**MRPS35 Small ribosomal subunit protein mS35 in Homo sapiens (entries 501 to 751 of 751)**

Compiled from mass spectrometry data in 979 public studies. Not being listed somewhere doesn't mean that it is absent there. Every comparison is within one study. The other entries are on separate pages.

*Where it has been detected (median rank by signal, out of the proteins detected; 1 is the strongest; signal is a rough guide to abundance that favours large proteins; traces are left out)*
* lentoid bodies | rank 3900 of 8700 (1 study)
* esophagus | rank 3200 of 6000 (1 study)
* MRC-5 cells (Homo sapiens with Simian adenovirus Y25 with Severe acute respiratory syndrome coronavirus 2) | rank 3200 of 5900 (1 study)
* blastocyst | rank 3200 of 5800 (1 study)
* SKM-1 cells | rank 3200 of 6000 (1 study)
* BJ-5ta cells | rank 3400 of 6400 (1 study)
* DKFZ-BT66 cells | rank 3200 of 5700 (1 study)
* LGG275 astrocytoma cells | rank 3100 of 5300 (1 study)
* pluripotent stem cell-derived neurons | rank 2700 of 4100 (1 study)
* EA.hy926 cells | rank 3800 of 7900 (2 studies, 3600 to 3900)
* SET-2 cells | rank 3300 of 5900 (1 study)
* temporal cortex | rank 3100 of 5300 (1 study)
* aortic smooth muscle cells | rank 3100 of 5300 (1 study)
* Mono-Mac-6 cells | rank 3300 of 6000 (1 study)
* HFFF2 cells (Homo sapiens with Human betaherpesvirus 5) | rank 3500 of 6800 (1 study)
* melanoma | rank 3700 of 7400 (2 studies, 2300 to 5100)
* lung adenocarcinoma cells | rank 3600 of 7100 (2 studies, 2000 to 5300)
* U251 cells | rank 3500 of 6600 (2 studies, 2900 to 4100)
* adrenal gland | rank 3600 of 6900 (2 studies, 3000 to 4200)
* blood outgrowth endothelial cells | rank 3900 of 8300 (1 study)
* HFFF2 cells | rank 3600 of 6700 (1 study)
* retinal pigment epithelium | rank 3700 of 7100 (1 study)
* cancer-associated fibroblasts | rank 3600 of 6700 (2 studies, 3000 to 4200)
* fibroblasts (Homo sapiens with human cytomegalovirus) | rank 3600 of 6600 (1 study)
* iPSC-derived microglia | rank 3600 of 6700 (2 studies, 3400 to 3800)
* placenta barrier model | rank 3700 of 7000 (1 study)
* pancreatic stellate cells | rank 2900 of 4200 (1 study)
* stem cell-derived cerebral organoids | rank 3300 of 5600 (1 study)
* liver | rank 3100 of 5000 (8 studies, middle half 2900 to 3400)
* SCC13 cells | rank 2900 of 4400 (1 study)
* pancreatic islets | rank 3100 of 4700 (1 study)
* choroid plexus organoids | rank 3600 of 6300 (1 study)
* anterior lens capsule | rank 3300 of 5500 (1 study)
* dental pulp stem cells | rank 3000 of 4400 (1 study)
* colorectal tumor | rank 3500 of 6100 (3 studies, 2400 to 3600)
* UT-7 cells | rank 3500 of 5900 (1 study)
* breast | rank 3500 of 5900 (1 study)
* MM6 cells | rank 3500 of 5900 (1 study)
* D283 Med cells | rank 4400 of 9600 (1 study)
* tonsil | rank 3200 of 5000 (1 study)
* Merkel cell carcinoma xenograft tumor (Homo sapiens with Mus musculus) | rank 4800 of 11000 (1 study)
* pancreatic tumor | rank 4200 of 8200 (2 studies)
* THP-1 cells (Homo sapiens with Semliki Forest virus) | rank 3300 of 4900 (1 study)
* stem cell-derived islets | rank 3200 of 4700 (1 study)
* tumor | rank 3700 of 6200 (1 study)
* brain microvascular endothelial cells | rank 3500 of 5300 (3 studies, 3300 to 3600)
* LM2 cells | rank 4100 of 7400 (1 study)
* LPS141 cells | rank 3900 of 6600 (1 study)
* memory T cells | rank 3600 of 5500 (1 study)
* vertebra bone marrow | rank 3500 of 5400 (1 study)
* head and neck squamous cell carcinoma tumor | rank 4600 of 9200 (1 study)
* CD4+ CAR-T cells | rank 3400 of 5100 (1 study)
* KURAMOCHI cells | rank 3500 of 5100 (1 study)
* dermal microvascular endothelial cells | rank 4000 of 6700 (2 studies, 3600 to 4300)
* CD8+ CAR-T cells | rank 3900 of 6400 (1 study)
* mesangial cells | rank 4100 of 6800 (1 study)
* naive T cells | rank 3600 of 5400 (1 study)
* skin | rank 3600 of 5200 (1 study)
* cerebral cortex | rank 3900 of 6200 (2 studies, 3700 to 4200)
* HEL cells | rank 3700 of 5500 (1 study)
* white matter | rank 4200 of 6900 (1 study)
* germinal vesicle oocytes | rank 3900 of 6000 (1 study)
* MD55A3 cells | rank 4400 of 7700 (1 study)
* articular chondrocytes | rank 4400 of 7200 (1 study)
* LX-2 cells | rank 4500 of 7300 (2 studies, 4200 to 4700)
* pancreas | rank 4100 of 6200 (1 study)
* MOLT-4 cells | rank 4100 of 6100 (1 study)
* exocrine pancreas parenchyma | rank 4100 of 5900 (1 study)
* cervical squamous cell carcinoma cells | rank 4300 of 6300 (1 study)
* hippocampal graft (Homo sapiens with Mus musculus) | rank 4900 of 7600 (1 study)
* K029A cells | rank 4600 of 6600 (1 study)
* synovial membrane | rank 4800 of 7000 (1 study)

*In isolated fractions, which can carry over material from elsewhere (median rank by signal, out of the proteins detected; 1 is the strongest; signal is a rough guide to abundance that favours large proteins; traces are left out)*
* HEK293T cells, mitoribosomes | rank 30 of 580 (1 study)
* K562 cells, mitochondria | rank 220 of 3100 (1 study)
* HEK293T cells, mitochondria | rank 290 of 2800 (3 studies, 230 to 340)
* SH-SY5Y cells, mitochondria | rank 360 of 3000 (1 study)
* K562 cells, mitochondria soluble fraction | rank 320 of 2200 (1 study)
* HEK293 cells, mitochondria | rank 370 of 2900 (5 studies, 280 to 960)
* U2OS cells, mitochondria-enriched membranes | rank 450 of 3900 (1 study)
* pancreatic cancer cell lines, nucleus | rank 430 of 2800 (1 study)
* U2OS cells, mitochondrial membranes | rank 590 of 3600 (1 study)
* HAP1 cells, mitochondria | rank 520 of 2700 (1 study)
* PC-3 cells, membranes | rank 700 of 4600 (1 study)
* HEK293F cells, microsomes | rank 660 of 3500 (1 study)
* HCT116 cells, mitochondria | rank 490 of 1900 (2 studies, 240 to 740)
* pancreatic cancer cell lines, cell surface | rank 740 of 3600 (1 study)
* fibroblasts, mitochondria | rank 650 of 2300 (1 study)
* MDS-L cells, nucleus | rank 660 of 2400 (1 study)
* HEK293 cells, nucleoplasm | rank 850 of 4000 (1 study)
* engineered vascular tissue, ECM-enriched extract (guanidine) | rank 1500 of 7800 (1 study)
* induced pluripotent stem cells, mitochondria-enriched membranes | rank 970 of 3300 (1 study)
* engineered vascular tissue, soluble extract | rank 2000 of 8100 (1 study)
* glioblastoma cells, mitochondria-associated membranes | rank 1900 of 7500 (1 study)
* IMR-90 cells, insoluble fraction | rank 1900 of 7300 (1 study)

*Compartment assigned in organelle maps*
* mitochondrion | U2OS cells, Flp-In 293 cells, MRC-5 cells, fibroblasts, liver, HEK293 cells, SGBS adipocytes, THP-1 cells, iNeurons, iPSC-CMs, CFBE41o- cells, A549 cells

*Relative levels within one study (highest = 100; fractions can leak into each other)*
* biliary tract cancer cell lines 100, autonomic ganglia cancer cell lines 64, upper aerodigestive tract cancer cell lines 62, pleura cancer cell lines 57, down to haematopoietic and lymphoid cancer cell lines 36
* RS4;11 cells cell surface 100, EBV B lymphoblastoid cells cell surface 92, REH cells cell surface 63, BV-173 cells cell surface 51, down to SUP-B15 cells cell surface 18
* HL-60 cells 100, KG-1 cells 60, PLB-985 cells 58, OCI-AML5 cells 58, down to UT-7 cells 23
* SU.86.86 cells 100, KYSE-270 cells 80, TT cells 43, COR-L24 cells 21
* fractions of trophectoderm stem cells: nanovesicles 100, whole 38
* HepG2 cells 100, HuH-1 cells 78, HuH-6 cells 76, PLC/PRF/5 cells 65, down to Hep3B cells 29
* K562 cells 100, BLM cells 79, Jurkat cells 75, MCF7 cells 70, down to LPS141 cells 40
* AsPC-1 cells 100, SW1990 cells 64, MIA PaCa-2 cells 60, HPAC cells 58, down to PANC-1 cells 48
* HepG2 cells 100, HuH-1 cells 79, Huh-6 cells 76, PLC/PRF/5 cells 64, down to PH5CH-LTm cells 22
* fractions of HEK293T cells: whole 100, REEP5-positive ER membrane vesicles 73, microsomes 55
* fractions of HEK293T cells: whole 100, SEC61b-positive ER membrane vesicles 67, microsomes 56
* fractions of MDA-MB-231 cells: motile vesicles 100, large extracellular vesicles 58, blebbisomes 45, small extracellular vesicles 1

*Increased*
* adipogenic differentiation (14 days) vs undifferentiated — human bone marrow-derived mesenchymal stromal cells expanded in culture — 2.4x (n=5)
* triple-negative breast tumor vs matched adjacent non-tumor tissue — surgically resected breast tissue from patients with triple-negative breast cancer — 1.8x (n=9)
* 30 days of differentiation vs undifferentiated stem cells — human neocortex-derived neuroepithelial stem cell cultures — 1.7x (n=3)
* 60 days of differentiation vs undifferentiated stem cells — human neocortex-derived neuroepithelial stem cell cultures — 2.1x (n=3)
* 90 days of differentiation vs undifferentiated stem cells — human neocortex-derived neuroepithelial stem cell cultures — 2.1x (n=3)
* 120 days of differentiation vs undifferentiated stem cells — human neocortex-derived neuroepithelial stem cell cultures — 1.6x (n=2)
* rosiglitazone vs solvent control — adipocytes differentiated in culture from stromal vascular fraction cells of human subcutaneous adipose tissue — 2.2x (n=7)
* MFN2-FLAG re-expression vs MFN2 knockout — human HEK293 cells — 1.5x (n=5)
* narciclasine (24 h) vs DMSO — human HMC3 microglial cells — 1.8x (n=3)
* Torin2 (24 h) vs DMSO — human HMC3 microglial cells — 1.9x (n=3)
* day 40 neurons vs undifferentiated iPSCs — human iPSC-derived NGN2-induced glial-free excitatory neurons (igNeurons) differentiated from iPSCs — 2x (n=3)
* day 60 vs day 5 of maturation, wild type — human iPSC-derived cardiomyocytes — 2.7x (n=3)
* day 7 of differentiation vs day 0 iPSCs — human Ff-I01 iPSCs differentiated into hepatocyte-like cells in 2D culture — 1.4x (n=3)
* day 13 of differentiation vs day 0 iPSCs — human Ff-I01 iPSCs differentiated into hepatocyte-like cells in 2D culture — 1.5x (n=3)
* day 17 of differentiation vs day 0 iPSCs — human Ff-I01 iPSCs differentiated into hepatocyte-like cells in 2D culture — 2.4x (n=2)
* day 21 of differentiation vs day 0 iPSCs — human Ff-I01 iPSCs differentiated into hepatocyte-like cells in 2D culture — 1.5x (n=3)
* PMA vs untreated, in SNORD127-inactivated cells — human K562 cells with SNORD127 gene inactivated — 1.6x (n=3)
* hypoxia (1% O2, 48 h) then 5-day normoxic recovery vs normoxia at day 25 — iPSC-derived kidney organoids at day 25 of differentiation — 2.6x (n=4)
* differentiation day 3 (72 h) vs proliferating myoblasts (day -1) — immortalized human KM155C25 skeletal muscle satellite cells — 1.3x (n=3)
* hepatocellular carcinoma tumor vs adjacent non-tumor tissue — liver tissue from patients with hepatocellular carcinoma — 2.2x (n=124)
* hepatocellular carcinoma tumor vs adjacent non-tumorous liver — immune cell-depleted cell pellets (tumor, hepatocyte and stromal cells) from liver tissue of patients with hepatocellular carcinoma — 2.3x (n=29)
* Plasmax vs DMEM culture medium — human MDA-MB-231BR breast cancer cells — quantified only in Plasmax (n=3)
* E14 (1 µM, 18 h) vs DMSO — human MM.1S multiple myeloma cells — 1.8x (n=4)
* day 59 duct-like organoids vs day 13 pancreatic progenitors — pancreatic cells differentiated in vitro from human embryonic stem cell line HUES8 — 1.3x (n=3)
* 48 h after enzymatic dissociation vs undissociated monolayer — human induced pluripotent stem cell-derived retinal pigment epithelium monolayers — 1.4x (n=3)
* retinoic acid in 10% FBS for 6 days vs undifferentiated — human SH-SY5Y neuroblastoma cells — 1.9x (n=3)
* retinoic acid then retinoic acid plus TPA in 10% FBS for 6 days vs undifferentiated — human SH-SY5Y neuroblastoma cells — 1.6x (n=3)
* long-term endurance training vs untrained, in men — vastus lateralis skeletal muscle of adult men — 1.4x (n=9)
* long-term endurance training vs untrained, in women — vastus lateralis skeletal muscle of adult women — 1.3x (n=8)
* oxaliplatin vs untreated, both with scramble siRNA — human SW620 colorectal cancer cells — 2.9x (n=3)

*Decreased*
* LPS (24 h) vs untreated — differentiated polarized monolayers of human ARPE-19 cells — 2x (n=3)
* BT-549 triple-negative breast cancer cells vs non-tumorigenic MCF-10A cells — human BT-549 breast cancer cells vs human MCF-10A breast epithelial cells — 2.6x (n=9)
* RS-35d (20 µM, 24 h) vs DMSO vehicle — human BxPC-3 pancreatic ductal adenocarcinoma cells — 2.1x (n=3)
* IMT1 (24 h) vs untreated — cultured human cancer cells — 2.8x (n=5)
* IMT1 (48 h) vs untreated — cultured human cancer cells — 2.7x (n=5)
* IMT1 (96 h) vs untreated — cultured human cancer cells — 4.2x (n=5)
* day 25 vs day 0 of differentiation — human cerebral organoids derived from stem cells — 2x (n=4)
* day 43 vs day 0 of differentiation — human cerebral organoids derived from stem cells — 1.8x (n=4)
* day 70 vs day 0 of differentiation — human cerebral organoids derived from stem cells — 2.1x (n=4)
* day 120 vs day 0 of differentiation — human cerebral organoids derived from stem cells — 2.5x (n=4)
* inflamed Crohn's disease vs non-IBD control — colon mucosa from surgical resections of humans — 1.8x (n=8)
* 40 µM berberine vs DMSO control — human DLD-1 colon cancer cells — 2.3x (n=3, technical repeats)
* GC7 vs untreated — human DU145 prostate cancer cells — 6.1x (n=3)
* embryoid bodies vs iPSCs — embryoid bodies differentiated from human hi12 iPSCs vs human hi12 induced pluripotent stem cells — 1.5x (n=3)
* 20 µM berberine vs DMSO control — human HCT116 colon cancer cells — 2.3x (n=3, technical repeats)
* MRPS27 knockout vs wild type — human HEK293 cells — 2.2x (n=4)
* GTPBP8 knockout vs wild type — mitochondria isolated from human HEK293 cells — 2.3x (n=3)
* MFN2 knockout vs wild type — human HEK293 cells — 1.7x (n=5)
* COX6B1 knockout vs wild type — human HEK293 cells — 2.3x (n=3)
* ATP5F1B knockout vs wild type — human HEK293 cells — 2x (n=3)
* doxycycline-induced SPG7 E409Q vs uninduced (DMSO) — human HEK cells with inducible His-tagged SPG7 — 1.6x (n=5)
* chronic heat stress 39 °C for 4 days vs 37 °C, Hsp90α knockout — human HEK293T cells — 1.9x (n=3)
* chronic heat stress 39 °C for 4 days vs 37 °C, Hsp90β knockout — human HEK293T cells — 1.7x (n=3)
* MLN4924 vs DMSO in complete medium — human HEK293T cells — 1.7x (n=4)
* HNF4A DNA-binding domain deletion vs wild type, at day 16 — immature hepatocytes (day 16 of differentiation) derived from human embryonic stem cells — 2.2x (n=4)
* two weeks vs one week in culture, untreated — 3D spheroids of primary human hepatocytes — 1.9x (n=3)
* ionizing radiation-induced senescence vs proliferating cells — human hTERT RPE-1 retinal pigment epithelial cells — 1.7x (n=4)
* day 7 vs day 0 of differentiation — human imBMEP-A immortalized bone marrow erythroid progenitor cells — 3.5x (n=8)
* hydrogen peroxide (2 h, lysed 24 h later) vs untreated — proliferative early-passage human IMR90 lung fibroblasts — 2.2x (n=3)
* day 1 vs day 0 of neuronal differentiation — H9 human embryonic stem cells differentiating into induced neurons by NGN2 induction — 1.6x (n=2)
* day 2 vs day 0 of neuronal differentiation — H9 human embryonic stem cells differentiating into induced neurons by NGN2 induction — 1.6x (n=2)
* day 4 vs day 0 of neuronal differentiation — H9 human embryonic stem cells differentiating into induced neurons by NGN2 induction — 1.6x (n=2)
* day 6 vs day 0 of neuronal differentiation — H9 human embryonic stem cells differentiating into induced neurons by NGN2 induction — 1.8x (n=2); this study has 2 more such comparisons
* day 28 of neuronal differentiation vs undifferentiated iPSCs — human KOLF2.1J iPSCs differentiated into neurons in culture — 1.6x (n=5)
* day 3 vs day 0 of doxycycline-induced NGN3 differentiation — human NGN3-inducible iPSC-derived neurons (NGN3m line) differentiated in culture — 1.6x (n=3)
* HSV-1 (MOI 0.1, 5 days) vs mock infection — human iPSC-derived (KOLF2.1J) neurons differentiated for 21 days — 1.8x (n=3)
* HSV-1 (MOI 1, 5 days) vs mock infection — human iPSC-derived (KOLF2.1J) neurons differentiated for 21 days — 1.5x (n=3)
* heat shock (1 h recovery) vs mock shock — NP-40-soluble proteins of human K562 cells — 1.4x (n=3)
* chromophobe renal cell carcinoma tumour vs adjacent healthy kidney tissue — adjacent non-tumour kidney tissue from patients with chromophobe renal cell carcinoma — 1.6x (n=10)
* MALAT1 knockdown vs negative control — human LM3 hepatocellular carcinoma cells — 1.6x (n=3)
* GC7 vs untreated — human LNCaP prostate cancer cells — 3.1x (n=3)
* day 15 of differentiation vs day 0, wild type — human LUHMES cells differentiated towards neurons in culture — 1.6x (n=3)
* TGF-β1 (10 days) vs untreated — human MCF10A cells — 1.3x (n=2)
* long-term estrogen-deprived (LTED) vs parental, both serum-starved and unstimulated — human MCF7 breast cancer cells — 1.6x (n=3)
* long-term estrogen-deprived (LTED) cells in their own estrogen-free medium vs parental cells in normal medium — human MCF7 breast cancer cells — 1.6x (n=3)
* TR-57 (150 nM, 48 h) vs DMSO vehicle — human MDA-MB-231 triple-negative breast cancer cells — 4.1x (n=11)
* MDA-MB-231 triple-negative breast cancer cells vs non-tumorigenic MCF-10A cells — human MDA-MB-231 breast cancer cells vs human MCF-10A breast epithelial cells — 1.8x (n=9)
* day 3 vs day 0 of neuronal induction, 3D culture — human ReNcell neural stem cells differentiated into neurons — 1.5x (n=2)
* day 18 vs day 0 of neuronal induction, 3D culture — human ReNcell neural stem cells differentiated into neurons — 2x (n=2)
* palbociclib alone (enlarged) vs palbociclib plus Torin1 for 6 days — human RPE1 cells arrested in G1 with palbociclib — 1.4x (n=3)
* CTCF degradation by IAA (48 h) vs untreated — human SEM B-cell acute lymphoblastic leukemia cells carrying an auxin-inducible degron on CTCF — 1.3x (n=3)
* 10 µM TBBPA vs DMSO (8 days) — in vitro differentiated human SGBS adipocytes — 1.9x (n=4)
* 500 nM decitabine vs untreated — human SKOV3-IP1 ovarian cancer cells — 3x (n=3)
* Semliki Forest virus infection vs mock — human THP-1 cells — 1.9x (n=4)
* DON plus prostratin vs untreated — human U1 promonocytic cells latently infected with HIV-1 — 1.4x (n=3)

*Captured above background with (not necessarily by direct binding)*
* anti-PP4C vs IgG, control shRNA — immunoprecipitates from human 59M ovarian cancer cells — quantified only in ctrl PP4C IP (n=3)
* HA-ATL3 pull-down vs HA tag alone, mock-infected — anti-HA pull-downs from human A549 cells constitutively expressing HA-tagged proteins — 2.5x (n=4)
* HA-calnexin pull-down vs HA tag alone, mock-infected — anti-HA pull-downs from human A549 cells constitutively expressing HA-tagged proteins — 2.6x (n=4)
* GFP-ELOF1 pull-down vs GFP alone, untreated — GFP pull-downs from chromatin-enriched fractions of human cells — 4.8x (n=4)
* GFP-ELOF1 pull-down vs GFP alone, after UV — GFP pull-downs from chromatin-enriched fractions of human cells — 5.2x (n=4)
* mutant GFP-ELOF1 pull-down vs GFP alone, untreated — GFP pull-downs from chromatin-enriched fractions of human cells — 6.3x (n=4)
* mutant GFP-ELOF1 pull-down vs GFP alone, after UV — GFP pull-downs from chromatin-enriched fractions of human cells — 6.3x (n=4)
* Sid bait pull-down vs resin without bait, untreated cells — Sid-bait resin pull-downs from human cultured cells — quantified only in untreated, Sid (n=3)
* Sid bait pull-down vs resin without bait, monensin-treated cells — Sid-bait resin pull-downs from human cultured cells — 3.3x (n=3)
* RAF1-TurboID vs GFP-TurboID, both in full medium — streptavidin pull-downs of biotinylated proteins from human cells with doxycycline-inducible TurboID fusions — 3.3x (n=3)
* RAF1-TurboID vs GFP-TurboID, both serum starved for 20 h — streptavidin pull-downs of biotinylated proteins from human cells with doxycycline-inducible TurboID fusions — 8.2x (n=3)
* RAF1 K375M-TurboID vs GFP-TurboID, both in full medium — streptavidin pull-downs of biotinylated proteins from human cells with doxycycline-inducible TurboID fusions — 6.7x (n=3)
* RAF1 K375M-TurboID vs GFP-TurboID, both serum starved for 20 h — streptavidin pull-downs of biotinylated proteins from human cells with doxycycline-inducible TurboID fusions — 9.3x (n=3); this study has 4 more such comparisons
* biotin labeling vs no biotin, both after bafilomycin A1 pretreatment — streptavidin pull-downs from human cells expressing miniTurbo-OPTN-GFP — 10x (n=4)
* SpCas9-Flag pull-down vs negative control pull-down — anti-FLAG pull-downs from human DU145 cells — 4.2x (n=3)
* RING1B pull-down vs IgG control, cycling cells — anti-RING1B pull-downs from human fibroblasts vs anti-IgG pull-downs from human fibroblasts — 5.5x (n=3)
* RING1B pull-down vs IgG control, quiescent cells — anti-RING1B pull-downs from human fibroblasts vs anti-IgG pull-downs from human fibroblasts — 6x (n=3)
* BirA*-ARGLU1 pull-down vs BirA* alone, both vehicle-treated — BioID streptavidin pull-downs of BirA*-ARGLU1 from human Flp-In T-REx 293 cells vs streptavidin pull-downs of BirA* control from human Flp-In T-REx 293 cells — 19x (n=2)
* RPAP3 BioID vs EGFP BioID, with FBS — streptavidin pull-downs of BioID-labelled proteins from human Flp-In T-REx 293 cells — quantified only in RPAP3 FBS (n=3)
* UXT BioID vs EGFP BioID, with FBS — streptavidin pull-downs of BioID-labelled proteins from human Flp-In T-REx 293 cells — quantified only in UXT FBS (n=3)
* ZC3H4-TurboID pull-down vs wild-type control pull-down — streptavidin pull-downs from human HCT116 cells — 5.6x (n=5)
* RPS3A-GFP pull-down vs untagged control — anti-GFP pull-downs from human HCT116 cells — 2.9x (n=3)
* ZCCHC4-GFP pull-down vs GFP alone — anti-GFP pull-downs from human HEK293 cells expressing ZCCHC4-GFP vs anti-GFP pull-downs from human HEK293 cells expressing GFP — quantified only in ZCCHC4-GFP (n=6)
* PTBP1 decoy oligonucleotide pull-down vs scrambled oligonucleotide pull-down — biotinylated RNA oligonucleotide pull-downs from nuclear extract of human HEK293 cells — 4.2x (n=3)
* UV crosslinked vs non-crosslinked — poly(A) RNA-bound proteins from mitochondria isolated from 4-thiouridine-labelled human HEK293e cells — quantified only in crosslinked (n=3)
* EYA4-APEX vs cytosolic APEX — APEX proximity-labelling streptavidin pull-downs from human HEK293 cells expressing mu-opioid receptor — 5x (n=3)
* TurboID-CFTR WT pull-down vs non-transfected cells — streptavidin pull-downs of biotinylated proteins from human HEK293 cells — 5.8x (n=4)
* GTPBP8 S124A-BirA* vs mitochondrial targeting sequence-BirA* control — streptavidin pull-downs of biotinylated proteins from mitochondria of human HEK293 Flp-In T-REx cells expressing BirA* fusions — 3.2x (n=3)
* MTS-APEX2 labelling pull-down vs negative control — streptavidin pull-downs of biotin-labelled proteins from human HEK293 cells expressing mitochondrial matrix-targeted APEX2 — 83x (n=3)
* eGFP-FAN1 pull-down vs parental cells without GFP-FAN1 — GFP-Trap pull-downs from nuclear-enriched extracts of human HEK293 Flp-In T-REx cells — quantified only in eGFP-FAN1 bait (n=4)
* Flag-GNL3 pull-down vs Flag vector control pull-down — anti-Flag pull-downs from human HEK293 cells stably expressing Flag vector or Flag-GNL3 — quantified only in Flag-GNL3 (n=3)
* anti-TOMM20 antibody vs control IgG — antibody-guided proximity-labeling pull-downs from human HEK293T cells — 8.4x (n=3)
* H1.2 pull-down vs empty beads — Strep-Tactin pull-downs from human HEK293T cell lysate — 25x (n=3)
* H1.2 pull-down vs beads only — Strep-tag pull-downs from human HEK293T cell lysate with recombinant H1.2 bait vs Strep-tag pull-downs from human HEK293T cell lysate with no bait protein — 110x (n=3)
* LCA5 pull-down vs RAF1 control pull-down, in Cas9 control cells — Strep/FLAG-tag pull-downs from human HEK293T cells — 2x (n=4)
* LCA5 pull-down vs RAF1 control pull-down, in TTC30B knockout cells — Strep/FLAG-tag pull-downs from human HEK293T cells — 2.4x (n=4)
* LCA5 pull-down vs RAF1 control pull-down, in TTC30A/B double knockout cells — Strep/FLAG-tag pull-downs from human HEK293T cells — 3.4x (n=4)
* Flag-YTHDC1 pull-down vs empty vector pull-down — anti-FLAG pull-downs from human HEK293T cells — 4.6x (n=3)
* HA-tagged IGF2BP2 pull-down vs empty-vector control pull-down, mock-infected — anti-HA pull-downs from human Huh7.5 hepatoma cells — quantified only in IGF2BP2 mock (n=5)
* HA-tagged IGF2BP2 pull-down vs empty-vector control pull-down, Zika virus-infected — anti-HA pull-downs from human Huh7.5 hepatoma cells — quantified only in IGF2BP2 ZIKV (n=5)
* EV RNA-tagged pull-down vs control, 3 h co-incubation — RNA-binding protein pull-downs from human Jurkat T cells co-incubated with EVs from RBE cells — quantified only in EV RNA 3 h (n=3)
* EV RNA-tagged pull-down vs control, 5 h co-incubation — RNA-binding protein pull-downs from human Jurkat T cells co-incubated with EVs from RBE cells — 7.9x (n=3)
* SRSF7-GFP pull-down vs GFP alone, both with DMSO-free untreated cells — anti-GFP pull-downs from human MDA-MB-231 cells expressing SRSF7-GFP vs anti-GFP pull-downs from human MDA-MB-231 cells expressing GFP — 2.4x (n=4)
* anti-ZNF768 antibody pull-down vs anti-Pes1 control antibody pull-down — anti-immunoprecipitates from human Raji cells — quantified only in Raji ZNF768 IP (n=3)
* Flag-Tet2CD pull-down vs empty vector pull-down — anti-FLAG pull-downs from human SW480 colon cancer cells — quantified only in SW480 Tet2CD (n=3, technical repeats)
* XPC-GFP pull-down vs GFP-NLS pull-down, both UV-C irradiated — anti-GFP pull-downs from human U2OS (FRT) XPC-knockout cells expressing GFP-tagged proteins — 6.7x (n=4)
* PARP1-GFP pull-down vs GFP alone, both UV-C irradiated — anti-GFP pull-downs from human U2OS (FRT) cells expressing GFP-tagged proteins — 2.3x (n=4)
* GFP-PARP2 pull-down vs GFP alone, both UV-C irradiated — anti-GFP pull-downs from human U2OS (FRT) cells expressing GFP-tagged proteins — 5.2x (n=4)
* MX2-TurboID fusion vs TurboID released from MX2 (T2A control), no interferon — streptavidin pull-downs of biotinylated proteins from human U87-MG cells expressing doxycycline-induced MX2 constructs with TurboID — 2.2x (n=4)
* MX2-TurboID fusion vs TurboID released from MX2 (T2A control), both infected with HSV-1 — streptavidin pull-downs of biotinylated proteins from human U87-MG cells expressing doxycycline-induced MX2 constructs with TurboID — 2.4x (n=4)

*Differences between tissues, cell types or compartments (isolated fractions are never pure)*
* primary adipocytes vs stromal vascular fraction — Homo sapiens — 1.6x higher (n=7)
* membrane/organelle fraction vs cytosol, resting cells — Homo sapiens CD4+ T cells — 4.3x higher (n=3)
* nuclear fraction vs cytoplasmic fraction — Homo sapiens HEK293F cells — 1.9x higher (n=4)
* microsomes vs cell lysate — human HEK293T cells expressing cleavable epitope-tagged REEP5 — 1.8x lower (n=3)
* microsomes vs cell lysate — human HEK293T cells expressing cleavable epitope-tagged SEC61b — 1.9x lower (n=3)
* HepG2 cells vs PH5CH hepatocytes — Homo sapiens — 2x higher (n=3)
* MoVes vs small EVs — extracellular vesicles from human MDA-MB-231 breast cancer cells — 110x higher (n=3)
* nucleus vs whole cell input — human neural stem cells — 1.8x lower (n=4)
* nucleus vs cytosol — human neural stem cells — 1.9x lower (n=4)